## PITH domain-containing protein 1 (PITHD1) in Macaca mulatta [F7CKL5]

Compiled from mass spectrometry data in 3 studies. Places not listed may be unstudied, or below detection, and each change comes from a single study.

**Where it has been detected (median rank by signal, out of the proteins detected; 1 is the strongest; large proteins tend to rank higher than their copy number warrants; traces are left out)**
hypothalamus: no. 630 of 6100 (1 study)
superior temporal gyrus: no. 830 of 6000 (1 study)
entorhinal cortex: no. 440 of 1300 (1 study)
supramarginal gyrus: no. 960 of 6200 (1 study)
hippocampus: no. 980 of 5800 (1 study)
frontal pole: no. 1000 of 6000 (1 study)
thymus: no. 1100 of 6800 (1 study)
primary visual cortex: no. 560 of 1200 (1 study)
dorsolateral prefrontal cortex: no. 560 of 1100 (1 study)
pituitary gland: no. 1800 of 7200 (1 study)
heart: no. 1200 of 3300 (1 study)
femoral vein: no. 1200 of 3300 (1 study)
skin of back: no. 1800 of 5300 (1 study)
pancreas: no. 1900 of 5300 (1 study)
carotid artery: no. 1800 of 4500 (1 study)
seminal plasma: no. 1100 of 1600 (1 study)
femoral artery: no. 1700 of 3500 (1 study)
cecum: no. 2300 of 6500 (1 study)
ileocecum: no. 2100 of 5300 (1 study)
fallopian tube: no. 2300 of 6400 (1 study)
spleen: no. 2400 of 6400 (1 study)
aortic arch: no. 2100 of 4800 (1 study)
lung: no. 2400 of 6200 (1 study)
ovary: no. 2100 of 4400 (1 study)
uterus: no. 2200 of 4800 (1 study)
facial skin: no. 1800 of 3400 (1 study)
kidney: no. 2500 of 5900 (1 study)
stomach: no. 2600 of 6600 (1 study)
thyroid gland: no. 2300 of 5000 (1 study)
adrenal gland: no. 2800 of 7100 (1 study)
duodenum: no. 2600 of 5900 (1 study)
liver: no. 3000 of 4900 (1 study)